# PE 40:7;O2

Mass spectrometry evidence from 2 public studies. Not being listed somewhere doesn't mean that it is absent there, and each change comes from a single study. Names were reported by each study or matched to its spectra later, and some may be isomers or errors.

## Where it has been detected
- BT-549 cells (Homo sapiens) [1 study]
- ileum (Mus musculus) [1 study]

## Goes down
- ACSL1 siRNA vs non-targeting siRNA, both with vehicle [human BT-549 breast cancer cells]: 1.6x (n=3)